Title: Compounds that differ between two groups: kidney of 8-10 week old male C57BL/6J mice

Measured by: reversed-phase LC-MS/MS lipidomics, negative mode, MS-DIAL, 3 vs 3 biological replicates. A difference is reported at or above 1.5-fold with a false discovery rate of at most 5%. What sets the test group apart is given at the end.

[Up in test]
PI 16:0_20:5: 4.4x, 3/3 agree; PE O-16:1/20:5: 4.3x, 3/3 agree; PE 16:0_20:5: 4.2x, 3/3 agree; PI 18:0_20:2: 4.1x, 3/3 agree; PE 18:0_20:5: 4x, 3/3 agree; PE 16:1_18:2: 3.7x, 3/3 agree; PS 16:0_18:2: 3.6x, 3/3 agree; PI 18:0_22:5: 3.6x, 3/3 agree; PE O-18:1_20:3: 3.6x, 3/3 agree; PE 18:1_20:5: 3.6x, 3/3 agree; PE 17:0_20:5: 3.5x, 3/3 agree; PE 19:0_20:5: 3.3x, 3/3 agree.
PE O-18:1_20:5: 3.3x, 3/3 agree; PS 16:0_20:5: 3.2x, 3/3 agree; LPI 20:5: 3.2x, 3/3 agree; PI O-16:0/18:2: 3.1x, 3/3 agree; PI 18:0_18:2: 3.1x, 3/3 agree; LPE 20:5: 3.1x, 3/3 agree; PI 18:1_20:4: 3.1x, 3/3 agree; PE 18:2_18:2: 3x, 3/3 agree; PE O-18:3_20:5: 2.9x, 3/3 agree; PS 18:0_20:5: 2.9x, 3/3 agree; PS 18:0_18:2: 2.8x, 3/3 agree; PS 38:8: 2.8x, 3/3 agree.
PI O-16:0/20:5: 2.7x, 3/3 agree; PE O-16:2_20:5: 2.7x, 3/3 agree; PI 18:1_22:5: 2.7x, 3/3 agree; PE O-16:1/18:2: 2.6x, 3/3 agree; PS 16:0_16:0: 2.6x, 3/3 agree; PE 16:0_18:2: 2.5x, 3/3 agree; PE 18:1_18:2: 2.5x, 3/3 agree; PE 18:0_18:2: 2.4x, 3/3 agree; PC 20:4_22:6: 2.4x, 3/3 agree; PE 17:1_18:2: 2.3x, 3/3 agree; PS 18:0_22:5: 2.3x, 3/3 agree; PE 18:1_22:5: 2.3x, 3/3 agree.
PE O-17:1/20:5: 2.2x, 3/3 agree; PE O-18:4_22:6: 2.1x, 3/3 agree; PI 16:0_18:2: 2.1x, 3/3 agree; PE O-18:1/22:5: 2.1x, 3/3 agree; PS 40:8: 2.1x, 3/3 agree; PC 18:2_18:2: 2.1x, 3/3 agree; LPI 18:2: 2x, 3/3 agree; PE 17:0_18:2: 2x, 3/3 agree; PS 20:5_22:6: 2x, 3/3 agree; PS 42:8: 1.9x, 3/3 agree; LPS 20:5: 1.9x, 3/3 agree; PE 18:0_22:5: 1.9x, 3/3 agree.
PI 40:8: 1.8x, 3/3 agree; PI 18:0_18:1: 1.8x, 3/3 agree; PC 18:0_20:2: 1.8x, 3/3 agree; PC O-16:0/22:5: 1.8x, 3/3 agree; PE O-20:1_20:5: 1.8x, 3/3 agree; PC 18:1_18:2: 1.8x, 3/3 agree; PE 19:0_18:2: 1.7x, 3/3 agree; LPE 22:5: 1.7x, 3/3 agree; PC 19:0_18:2: 1.7x, 3/3 agree; PS 18:1_22:6: 1.7x, 3/3 agree; PE 16:0_18:1: 1.7x, 3/3 agree; PC O-16:0/20:5: 1.7x, 3/3 agree.
PC 16:0_20:5: 1.7x, 3/3 agree; PS 16:0_22:6: 1.7x, 3/3 agree; PI 39:5: 1.6x, 3/3 agree; PC 18:0_18:2: 1.6x, 3/3 agree; PE 18:1_20:1: 1.6x, 3/3 agree; PC O-16:1_18:2: 1.6x, 3/3 agree; PI 18:0_17:1: 1.6x, 3/3 agree; PC 18:0_22:5: 1.6x, 3/3 agree; PS 18:0_22:6: 1.6x, 3/3 agree; PC O-16:1/20:5: 1.5x, 3/3 agree; SM 42:4;O2: 1.5x, 3/3 agree; PS 18:0_20:5;O3: 1.5x, 3/3 agree.

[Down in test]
LPC 20:3: 7.4x, 3/3 agree; PC 18:0_20:3: 6.6x, 3/3 agree; LPC 20:4: 6.6x, 3/3 agree; PI 18:0_20:3: 6x, 3/3 agree; PC 16:0_20:4: 5.3x, 3/3 agree; PC O-16:1/20:4: 5.3x, 3/3 agree; PC 18:0_20:4: 5x, 3/3 agree; FA 20:3: 4.5x, 3/3 agree; PC O-18:1/20:4: 4.4x, 3/3 agree; PS 18:0_20:3: 4.1x, 3/3 agree; PE O-18:1_22:4: 3.8x, 3/3 agree; LPS 20:4: 3.7x, 3/3 agree; PC O-16:0/20:4: 3.7x, 3/3 agree; PC O-18:0/20:4: 3.5x, 3/3 agree.
PC 20:0_20:4: 3.5x, 3/3 agree; FA 22:4: 3.3x, 3/3 agree; FA 24:6: 3.2x, 3/3 agree; LPI 20:3: 3.2x, 3/3 agree; PE O-18:1/20:4: 3.2x, 3/3 agree; FA 20:4: 3.1x, 3/3 agree; PE O-20:1_20:4: 3x, 3/3 agree; PE O-16:1/22:4: 3x, 3/3 agree; FA 24:4: 3x, 3/3 agree; PE 18:0_22:4: 3x, 3/3 agree; PC 19:0_20:4: 3x, 3/3 agree; PC 22:1_20:4: 2.7x, 3/3 agree; PG 18:0_20:4: 2.7x, 3/3 agree; PG 16:0_20:4: 2.7x, 3/3 agree.
PS 18:0_20:4: 2.6x, 3/3 agree; PG 20:4_22:6: 2.6x, 3/3 agree; PS 16:0_20:4: 2.4x, 3/3 agree; PE O-19:1_20:4: 2.4x, 3/3 agree; LPE 20:4: 2.4x, 3/3 agree; PE O-17:1/20:4: 2.4x, 3/3 agree; LPI 20:4: 2.4x, 3/3 agree; PS 40:7: 2.3x, 3/3 agree; PE 24:0_20:4: 2.3x, 3/3 agree; CL 18:2_18:2_18:2_20:3: 2.2x, 3/3 agree; FA 22:1: 2.2x, 3/3 agree; PE O-16:1/20:4: 2.2x, 3/3 agree; PI O-16:0/20:4: 2.1x, 3/3 agree; FA 22:3: 2.1x, 3/3 agree.
PI 16:0_20:4: 2x, 3/3 agree; CL 40:8_40:8: 2x, 3/3 agree; PS 17:0_20:4: 1.9x, 3/3 agree; PS 38:7: 1.9x, 3/3 agree; PC 18:2_22:6: 1.9x, 3/3 agree; PE 20:0_20:4: 1.9x, 3/3 agree; FA 17:0: 1.8x, 3/3 agree; PE 18:1_20:4: 1.8x, 3/3 agree; PE 16:0_20:4: 1.8x, 3/3 agree; PS 20:4_22:6: 1.8x, 3/3 agree; CL 38:4_40:8: 1.8x, 3/3 agree; PE 17:0_20:4: 1.8x, 3/3 agree; CL 18:2_20:2_18:2_20:3: 1.7x, 3/3 agree; LPC 22:6: 1.7x, 3/3 agree.
PI O-44:12: 1.7x, 3/3 agree; FA 25:0: 1.7x, 3/3 agree; PE 18:0_17:2: 1.7x, 3/3 agree; PI 19:0_20:4: 1.7x, 3/3 agree; PC 18:2_20:4: 1.7x, 3/3 agree; PE 22:0_20:4: 1.6x, 3/3 agree; PI 16:0_20:3: 1.6x, 3/3 agree; FA 23:0: 1.6x, 3/3 agree; PE 18:0_20:4: 1.6x, 3/3 agree; PC O-26:1/22:6: 1.6x, 3/3 agree; FA 18:4: 1.6x, 3/3 agree; PE 19:0_20:4: 1.6x, 3/3 agree; PI 18:0_20:4: 1.6x, 3/3 agree; FA 21:0: 1.6x, 3/3 agree.
PC 17:0_22:6: 1.5x, 3/3 agree; LPG 16:0: 1.5x, 3/3 agree; PI 18:0_22:4: 1.5x, 3/3 agree; PE O-20:4/22:6: 1.5x, 3/3 agree; Cer 20:1;O2/24:0: 1.5x, 3/3 agree.

The two groups: Fads2 knockout vs wild type. Kidneys from young adult male C57BL/6J mice lacking Fads2 were compared with wild-type kidneys by reversed-phase LC-MS/MS lipidomics in negative ion mode. Fads2 encodes delta-6 desaturase, the first enzyme in the synthesis of arachidonic acid (20:4) and other long-chain polyunsaturated fatty acids from dietary 18-carbon precursors. Chain notation gives carbons and double bonds only, not their positions.

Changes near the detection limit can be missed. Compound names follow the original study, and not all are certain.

Most arachidonate (20:4) and 20:3 species, including LPC 20:4 and many PC 20:4 species, fall several-fold in the knockout. Species with 20:5 chains and many with 18:2 chains rise. The 20:5 and 20:3 chains may be non-canonical isomers made when delta-6 desaturation is missing, as double-bond positions were not assigned.